## upp – Uracil phosphoribosyltransferase, Bordetella pertussis [Q7VZ79]

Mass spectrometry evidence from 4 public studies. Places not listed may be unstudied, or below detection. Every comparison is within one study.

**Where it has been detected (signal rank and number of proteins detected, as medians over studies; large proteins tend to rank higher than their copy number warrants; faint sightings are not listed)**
• cultured cells: #260 of 1500 (4 studies, 140 to 580)

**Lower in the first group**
• hfq deletion vs wild type, both in iron-replete medium [Bordetella pertussis Tohama I cultured in Steiner-Scholte medium]: 1.8-fold (n=4)
• iron-depleted vs iron-replete medium, wild type [Bordetella pertussis Tohama I cultured in Steiner-Scholte medium]: 2.5-fold (n=4)
• iron-depleted vs iron-replete medium, hfq mutant [Bordetella pertussis Tohama I cultured in Steiner-Scholte medium]: 1.5-fold (n=4)